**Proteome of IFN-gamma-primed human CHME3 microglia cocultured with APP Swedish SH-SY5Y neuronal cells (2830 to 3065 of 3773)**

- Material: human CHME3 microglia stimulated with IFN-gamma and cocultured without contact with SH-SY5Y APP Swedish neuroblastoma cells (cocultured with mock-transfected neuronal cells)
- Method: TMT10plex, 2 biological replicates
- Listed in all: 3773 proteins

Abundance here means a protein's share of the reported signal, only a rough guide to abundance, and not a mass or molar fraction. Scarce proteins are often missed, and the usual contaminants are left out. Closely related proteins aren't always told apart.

- NCDN – Neurochondrin [C9J5H8]  71 ppm
- KCTD15 – BTB/POZ domain-containing protein KCTD15 [Q96SI1]  71 ppm
- KIF20A – Kinesin-like protein KIF20A [O95235]  70 ppm
- VPS50 – Syndetin [Q96JG6]  70 ppm
- CSK – Tyrosine-protein kinase CSK [P41240]  70 ppm
- ITCH – E3 ubiquitin-protein ligase Itchy homolog [Q96J02]  70 ppm
- MRPL45 – 39S ribosomal protein L45, mitochondrial [A0A087X2D5]  70 ppm
- SBF1 – Myotubularin-related protein 5 [O95248]  70 ppm
- BICC1 – Protein bicaudal C homolog 1 [Q9H694]  70 ppm
- NOM1 – Nucleolar MIF4G domain-containing protein 1 [Q5C9Z4]  70 ppm
- DNAJB14 – DnaJ homolog subfamily B member 14 [A0A087WWX2]  70 ppm
- NDE1 – Nuclear distribution protein nudE homolog 1 [I3L2S8]  70 ppm
- GINS3 – DNA replication complex GINS protein PSF3 [Q9BRX5]  70 ppm
- FZD2 – Frizzled-2 [Q14332]  70 ppm
- LHPP – Phospholysine phosphohistidine inorganic pyrophosphate phosphatase [Q5T1Z0]  70 ppm
- BCAP29 – B-cell receptor-associated protein 29 [B7Z2L0]  70 ppm
- NDC1 – Nucleoporin NDC1 [Q9BTX1]  70 ppm
- NRBP1 – Nuclear receptor-binding protein [F8W6G1]  70 ppm
- ARL3 – ADP-ribosylation factor-like protein 3 [P36405]  70 ppm
- CYB5R3 – NADH-cytochrome b5 reductase 3 [B1AHF3]  70 ppm
- MRPL21 – Large ribosomal subunit protein bL21m [Q7Z2W9]  69 ppm
- MIEN1 – Migration and invasion enhancer 1 [Q9BRT3]  69 ppm
- MAP4K4 – Mitogen-activated protein kinase kinase kinase kinase 4 [A0A0D9SEY1]  69 ppm
- HACD2 – Very-long-chain (3R)-3-hydroxyacyl-CoA dehydratase 2 [Q6Y1H2]  69 ppm
- SNX7 – Sorting nexin-7 [Q9UNH6]  69 ppm
- PFN2 – Profilin [C9J0J7]  69 ppm
- ARF5 – ADP-ribosylation factor 5 [P84085]  69 ppm
- POLR2C – DNA-directed RNA polymerase II subunit RPB3 [P19387]  69 ppm
- MICAL1 – [F-actin]-monooxygenase MICAL1 [Q8TDZ2]  69 ppm
- AP5S1 – AP-5 complex subunit sigma-1 [Q9NUS5]  69 ppm
- SNX3 – Sorting nexin-3 [O60493]  69 ppm
- FOCAD – Focadhesin [Q5VW36]  69 ppm
- UBE2Q1 – Ubiquitin-conjugating enzyme E2 Q1 [Q7Z7E8]  69 ppm
- SNX5 – Sorting nexin-5 [Q9Y5X3]  69 ppm
- SORD – Sorbitol dehydrogenase [H0YLA4]  69 ppm
- A0A087X0W7 – Acyl-coenzyme A thioesterase 2, mitochondrial  69 ppm
- RAB3GAP1 – Rab3 GTPase-activating protein catalytic subunit [Q15042]  69 ppm
- PSMD14 – 26S proteasome non-ATPase regulatory subunit 14 [O00487]  69 ppm
- EIF3K – Eukaryotic translation initiation factor 3 subunit K [K7ERF1]  69 ppm
- RAB24 – Ras-related protein Rab-24 [F8W8H5]  68 ppm
- KEAP1 – Kelch-like ECH-associated protein 1 [Q14145]  68 ppm
- FAM21A – WASH complex subunit FAM21A [E7ESD2]  68 ppm
- HSPA12A – Heat shock 70 kDa protein 12A [O43301]  68 ppm
- NRBF2 – Nuclear receptor-binding factor 2 [Q96F24]  68 ppm
- PTRHD1 – Putative peptidyl-tRNA hydrolase PTRHD1 [Q6GMV3]  68 ppm
- PPIP5K2 – Inositol hexakisphosphate and diphosphoinositol-pentakisphosphate kinase 2 [A0A087WZV0]  68 ppm
- NSA2 – Ribosome biogenesis protein NSA2 homolog [A0A0A0MQZ6]  68 ppm
- PTEN – Phosphatidylinositol 3,4,5-trisphosphate 3-phosphatase and dual-specificity protein phosphatase PTEN [A0A0U1RR63]  68 ppm
- PUM1 – Pumilio homolog 1 [H0YEH2]  68 ppm
- HECTD3 – E3 ubiquitin-protein ligase HECTD3 [Q5T447]  68 ppm
- RAD23B – UV excision repair protein RAD23 homolog B [P54727]  68 ppm
- CCDC93 – Coiled-coil domain-containing protein 93 [F8W9X7]  68 ppm
- BRE – BRCA1-A complex subunit BRE [A0A075B7D2]  68 ppm
- CNOT9 – CCR4-NOT transcription complex subunit 9 [Q92600]  68 ppm
- BRD2 – Bromodomain-containing protein 2 [A0A0G2JK44]  68 ppm
- CLIC4 – Chloride intracellular channel protein 4 [Q9Y696]  68 ppm
- MSRA – Mitochondrial peptide methionine sulfoxide reductase [E5RIA9]  68 ppm
- MRPS18B – Small ribosomal subunit protein mS40 [Q9Y676]  68 ppm
- POMP – Proteasome maturation protein [Q9Y244]  68 ppm
- ESPL1 – Separin [Q14674]  68 ppm
- CEP97 – Centrosomal protein of 97 kDa [E9PG22]  68 ppm
- SRBD1 – S1 RNA-binding domain-containing protein 1 [Q8N5C6]  67 ppm
- TIMM21 – Mitochondrial import inner membrane translocase subunit Tim21 [Q9BVV7]  67 ppm
- NUP35 – Nucleoporin NUP35 [Q8NFH5]  67 ppm
- XPOT – Exportin-T [O43592]  67 ppm
- GFRA1 – GDNF family receptor alpha-1 [P56159]  67 ppm
- NENF – Neudesin [Q9UMX5]  67 ppm
- PKP4 – Plakophilin-4 [A0A0D9SF60]  67 ppm
- COMMD9 – COMM domain-containing protein 9 [Q9P000]  67 ppm
- NOL10 – Nucleolar protein 10 [Q9BSC4]  67 ppm
- UBR7 – Putative E3 ubiquitin-protein ligase UBR7 [E9PCJ7]  67 ppm
- STARD3NL – MLN64 N-terminal domain homolog [C9JKL2]  67 ppm
- SETX – Probable helicase senataxin [Q7Z333]  67 ppm
- TOX4 – TOX high mobility group box family member 4 [O94842]  67 ppm
- RPL22L1 – 60S ribosomal protein L22-like 1 [C9JYQ9]  67 ppm
- TTF2 – Transcription termination factor 2 [Q9UNY4]  67 ppm
- OCIAD1 – OCIA domain-containing protein 1 [D6RBN5]  67 ppm
- ISCU – Iron-sulfur cluster assembly enzyme ISCU, mitochondrial [B3KQ30]  67 ppm
- FBXO45 – F-box/SPRY domain-containing protein 1 [P0C2W1]  67 ppm
- ERGIC1 – Endoplasmic reticulum-Golgi intermediate compartment protein 1 [Q969X5]  67 ppm
- PDXK – Pyridoxal kinase [F2Z2Y4]  67 ppm
- CHTF18 – Chromosome transmission fidelity protein 18 homolog [A0A0D9SF58]  67 ppm
- NTPCR – Cancer-related nucleoside-triphosphatase [Q5TDF0]  67 ppm
- EPS15L1 – Epidermal growth factor receptor substrate 15-like 1 [M0R165]  67 ppm
- GMPPB – Mannose-1-phosphate guanylyltransferase catalytic subunit beta [Q9Y5P6]  67 ppm
- DBT – Lipoamide acyltransferase component of branched-chain alpha-keto acid dehydrogenase complex, mitochondrial [P11182]  67 ppm
- SUCLG1 – Succinate--CoA ligase [ADP/GDP-forming] subunit alpha, mitochondrial [P53597]  66 ppm
- RBSN – Rabenosyn-5 [Q9H1K0]  66 ppm
- MEPCE – 7SK snRNA methylphosphate capping enzyme [Q7L2J0]  66 ppm
- HLCS – Biotin--protein ligase [P50747]  66 ppm
- SMAP1 – Stromal membrane-associated protein 1 [Q8IYB5]  66 ppm
- GNB4 – Guanine nucleotide-binding protein subunit beta-4 [Q9HAV0]  66 ppm
- F5H5P2 – 2-oxoisovalerate dehydrogenase subunit alpha  66 ppm
- NBAS – NBAS subunit of NRZ tethering complex [A2RRP1]  66 ppm
- VAMP5 – Vesicle-associated membrane protein 5 [O95183]  66 ppm
- IKBKAP – Elongator complex protein 1 [F5H2T0]  66 ppm
- WDCP – WD repeat and coiled-coil-containing protein [Q9H6R7]  66 ppm
- KIAA1033 – WASH complex subunit 7 [A0A087X256]  66 ppm
- LARS2 – Leucine--tRNA ligase, mitochondrial [Q15031]  66 ppm
- GCLC – Glutamate--cysteine ligase catalytic subunit [E1CEI4]  66 ppm
- C9orf78 – Splicing factor C9orf78 [Q9NZ63]  66 ppm
- GBE1 – 1,4-alpha-glucan-branching enzyme [E9PGM4]  66 ppm
- CDK7 – Cyclin-dependent kinase 7 [D6R9G1]  66 ppm
- TBC1D5 – TBC1 domain family member 5 [Q92609]  66 ppm
- LSM12 – Protein LSM12 [Q3MHD2]  66 ppm
- SGTA – Small glutamine-rich tetratricopeptide repeat-containing protein alpha [O43765]  66 ppm
- DHX38 – Pre-mRNA-splicing factor ATP-dependent RNA helicase PRP16 [Q92620]  66 ppm
- NAPG – Gamma-soluble NSF attachment protein [Q99747]  66 ppm
- GALNT1 – Polypeptide N-acetylgalactosaminyltransferase 1 [Q10472]  66 ppm
- HMG20A – High mobility group protein 20A [Q9NP66]  65 ppm
- AURKA – Aurora kinase A [A3KFJ0]  65 ppm
- ZNF512 – Zinc finger protein 512 [G3XAG1]  65 ppm
- CNOT11 – CCR4-NOT transcription complex subunit 11 [Q9UKZ1]  65 ppm
- DPH1 – Diphthamide biosynthesis protein 1 [I3L1H5]  65 ppm
- KLC4 – Kinesin light chain 4 [Q9NSK0]  65 ppm
- SF3A2 – Splicing factor 3A subunit 2 [K7EMT0]  65 ppm
- STAT5A – Signal transducer and activator of transcription [K7EK35]  65 ppm
- SMG8 – Nonsense-mediated mRNA decay factor SMG8 [Q8ND04]  65 ppm
- CDK5 – Cyclin-dependent kinase 5 [Q00535]  65 ppm
- STX12 – Syntaxin-12 [B1AJQ6]  65 ppm
- PTP4A2 – Protein tyrosine phosphatase type IVA 2 [Q12974]  65 ppm
- ABHD16A – Phosphatidylserine lipase ABHD16A [O95870]  65 ppm
- ABCB10 – ATP-binding cassette sub-family B member 10, mitochondrial [Q9NRK6]  65 ppm
- ATL3 – Atlastin-3 [Q6DD88]  65 ppm
- LANCL2 – LanC-like protein 2 [Q9NS86]  65 ppm
- DMAP1 – DNA methyltransferase 1-associated protein 1 [Q9NPF5]  65 ppm
- CCNT1 – Cyclin-T1 [O60563]  65 ppm
- SNX12 – Sorting nexin-12 [A0A087X0R6]  65 ppm
- ZMYM3 – Zinc finger MYM-type protein 3 [A6NHB5]  65 ppm
- SNX1 – Sorting nexin-1 [Q13596]  65 ppm
- MT1E – Metallothionein-1E [P04732]  65 ppm
- TNIP1 – TNFAIP3-interacting protein 1 [A0A0A0MRZ4]  65 ppm
- NFS1 – Cysteine desulfurase [Q9Y697]  65 ppm
- IFT172 – Intraflagellar transport protein 172 homolog [Q9UG01]  65 ppm
- MRPL2 – Large ribosomal subunit protein uL2m [Q5T653]  65 ppm
- C19ORF25 – UPF0449 protein C19orf25 [E7EP72]  64 ppm
- ITGB5 – Integrin beta-5 [P18084]  64 ppm
- FIBP – Acidic fibroblast growth factor intracellular-binding protein [E9PSD3]  64 ppm
- DNM1 – Dynamin-1 [A0A0D9SFB1]  64 ppm
- ORC3 – Origin recognition complex subunit 3 [Q9UBD5]  64 ppm
- METTL13 – eEF1A lysine and N-terminal methyltransferase [Q8N6R0]  64 ppm
- S100A2 – Protein S100-A2 [P29034]  64 ppm
- CASP6 – Caspase-6 [P55212]  64 ppm
- CDC16 – Cell division cycle protein 16 homolog [Q13042]  64 ppm
- ING3 – Inhibitor of growth protein [E7ET07]  64 ppm
- PMM2 – Phosphomannomutase [H3BV55]  64 ppm
- MBLAC2 – Acyl-coenzyme A thioesterase MBLAC2 [Q68D91]  64 ppm
- MYO5C – Unconventional myosin-Vc [Q9NQX4]  64 ppm
- ZCCHC8 – Zinc finger CCHC domain-containing protein 8 [Q6NZY4]  63 ppm
- DNAAF10 – Dynein axonemal assembly factor 10 [Q96MX6]  63 ppm
- DDX58 – Probable ATP-dependent RNA helicase DDX58 [A2A376]  63 ppm
- NT5C3B – 7-methylguanosine phosphate-specific 5'-nucleotidase [Q969T7]  63 ppm
- TMED7 – Transmembrane emp24 domain-containing protein 7 [Q9Y3B3]  63 ppm
- PLA2G15 – Group XV phospholipase A2 [H3BMU8]  63 ppm
- PAK1 – Serine/threonine-protein kinase PAK 1 [B3KNX7]  63 ppm
- SRFBP1 – Serum response factor-binding protein 1 [Q8NEF9]  63 ppm
- DIMT1 – rRNA adenine N(6)-methyltransferase [A0A0C4DGB1]  63 ppm
- NUDCD2 – NudC domain-containing protein 2 [E5RFP0]  63 ppm
- ICT1 – Peptidyl-tRNA hydrolase ICT1, mitochondrial [J3KS15]  63 ppm
- MED16 – Mediator of RNA polymerase II transcription subunit 16 [Q9Y2X0]  63 ppm
- MELK – Maternal embryonic leucine zipper kinase [Q14680]  63 ppm
- NOL7 – U3 small nucleolar RNA-associated protein NOL7 [Q9UMY1]  63 ppm
- NCOR1 – Nuclear receptor corepressor 1 [A0A088AWL3]  63 ppm
- IGBP1 – Immunoglobulin-binding protein 1 [P78318]  63 ppm
- QSOX1 – Sulfhydryl oxidase 1 [O00391]  63 ppm
- MARK3 – MAP/microtubule affinity-regulating kinase 3 [P27448]  63 ppm
- AFAP1 – Actin filament-associated protein 1 [Q8N556]  63 ppm
- SH2D4A – SH2 domain-containing protein 4A [Q9H788]  63 ppm
- TXNDC9 – Thioredoxin domain-containing protein 9 [B8ZZX4]  62 ppm
- DPAGT1 – UDP-N-acetylglucosamine--dolichyl-phosphate N-acetylglucosaminephosphotransferase [Q9H3H5]  62 ppm
- EMC2 – ER membrane protein complex subunit 2 [H0YAS9]  62 ppm
- TRAPPC8 – Trafficking protein particle complex subunit 8 [J3QQJ5]  62 ppm
- GCDH – Glutaryl-CoA dehydrogenase, mitochondrial [Q92947]  62 ppm
- EHD2 – EH domain-containing protein 2 [Q9NZN4]  62 ppm
- HPS6 – BLOC-2 complex member HPS6 [Q86YV9]  62 ppm
- HNRNPLL – Heterogeneous nuclear ribonucleoprotein L-like [B7WPG3]  62 ppm
- PAPD5 – Non-canonical poly(A) RNA polymerase PAPD5 [H3BQM0]  62 ppm
- RAB2B – Ras-related protein Rab-2B [Q8WUD1]  62 ppm
- USP19 – Ubiquitin carboxyl-terminal hydrolase 19 [B5MEG5]  62 ppm
- RABGEF1 – Rab5 GDP/GTP exchange factor [E9PFK9]  62 ppm
- STRIP1 – Striatin-interacting protein 1 [Q5VSL9]  62 ppm
- MTHFS – 5-formyltetrahydrofolate cyclo-ligase [P49914]  62 ppm
- CASK – Peripheral plasma membrane protein CASK [O14936]  62 ppm
- HAT1 – Histone acetyltransferase type B catalytic subunit [O14929]  62 ppm
- LGALSL – Galectin-related protein [Q3ZCW2]  62 ppm
- JPT2 – Jupiter microtubule associated homolog 2 [Q9H910]  62 ppm
- MRI1 – Methylthioribose-1-phosphate isomerase [Q9BV20]  62 ppm
- ADD3 – Gamma-adducin [A0A087WX08]  61 ppm
- CYB5B – Cytochrome b5 type B [O43169]  61 ppm
- ANKRD52 – Serine/threonine-protein phosphatase 6 regulatory ankyrin repeat subunit C [Q8NB46]  61 ppm
- NCK1 – SH2/SH3 adapter protein NCK1 [P16333]  61 ppm
- MCCC1 – Methylcrotonoyl-CoA carboxylase subunit alpha, mitochondrial [E9PG35]  61 ppm
- CHMP6 – Charged multivesicular body protein 6 [I3L4A1]  61 ppm
- TMEM230 – Transmembrane protein 230 [Q96A57]  61 ppm
- PI4KA – Phosphatidylinositol 4-kinase alpha [J3KN10]  61 ppm
- LENG8 – Leukocyte receptor cluster member 8 [Q96PV6]  61 ppm
- SLMAP – Sarcolemmal membrane-associated protein [B7Z964]  61 ppm
- CAPN5 – Calpain-5 [A0A087X0C8]  61 ppm
- BCAT1 – Branched-chain-amino-acid aminotransferase, cytosolic [P54687]  61 ppm
- DLGAP4 – Disks large-associated protein 4 [Q9Y2H0]  61 ppm
- SLC25A1 – Tricarboxylate transport protein, mitochondrial [P53007]  61 ppm
- REXO2 – Oligoribonuclease, mitochondrial [F5GYG5]  61 ppm
- CMTM4 – CKLF-like MARVEL transmembrane domain-containing protein 4 [J3QRP2]  61 ppm
- MPRIP – Myosin phosphatase Rho-interacting protein [J3KSW8]  61 ppm
- KDM2A – Lysine-specific demethylase 2A [I3VM54]  61 ppm
- PDHB – Pyruvate dehydrogenase E1 component subunit beta, mitochondrial [P11177]  61 ppm
- FBXO28 – F-box only protein 28 [Q9NVF7]  61 ppm
- RBM19 – Probable RNA-binding protein 19 [Q9Y4C8]  61 ppm
- NCAPH2 – Condensin-2 complex subunit H2 [A0A0A6YYG7]  61 ppm
- POLR1C – DNA-directed RNA polymerases I and III subunit RPAC1 [O15160]  60 ppm
- GAA – Lysosomal alpha-glucosidase [P10253]  60 ppm
- BRD1 – Bromodomain-containing protein 1 [O95696]  60 ppm
- GOLPH3L – Golgi phosphoprotein 3-like [Q5T5I6]  60 ppm
- MGMT – Methylated-DNA--protein-cysteine methyltransferase [P16455]  60 ppm
- SUB1 – Activated RNA polymerase II transcriptional coactivator p15 [P53999]  60 ppm
- FBXW11 – F-box/WD repeat-containing protein 11 [Q9UKB1]  60 ppm
- CHD1 – Chromodomain-helicase-DNA-binding protein 1 [O14646]  60 ppm
- IRF2BP2 – Interferon regulatory factor 2-binding protein 2 [Q7Z5L9]  60 ppm
- SEH1L – Nucleoporin SEH1 [K7ELV2]  60 ppm
- E7EQ34 – Golgi SNAP receptor complex member 2  60 ppm
- CERT1 – Ceramide transfer protein [Q9Y5P4]  60 ppm
- NUP62 – Nuclear pore glycoprotein p62 [M0QXN5]  60 ppm
- MTERF4 – Transcription termination factor 4, mitochondrial [B4DFP7]  60 ppm
- ACBD6 – Acyl-CoA-binding domain-containing protein 6 [Q9BR61]  60 ppm
- COL12A1 – Collagen alpha-1(XII) chain [D6RGG3]  60 ppm
- RGS19 – Regulator of G-protein signaling 19 [P49795]  60 ppm
- ARHGEF18 – Rho guanine nucleotide exchange factor 18 [A0A087WZG4]  60 ppm
- APOL1 – Apolipoprotein L1 [O14791]  60 ppm
- NFIC – Nuclear factor 1 C-type [P08651]  60 ppm
- CCDC59 – Thyroid transcription factor 1-associated protein 26 [F8VNY5]  60 ppm
- COL5A1 – Collagen alpha-1(V) chain [P20908]  60 ppm
- PTPN14 – Tyrosine-protein phosphatase non-receptor type 14 [Q15678]  60 ppm
- AKAP8L – A-kinase anchor protein 8-like [Q9ULX6]  60 ppm
- UBA7 – Ubiquitin-like modifier-activating enzyme 7 [P41226]  60 ppm
- ANKRD40 – Ankyrin repeat domain-containing protein 40 [Q6AI12]  60 ppm
- DHRS7 – Dehydrogenase/reductase SDR family member 7 [Q9Y394]  59 ppm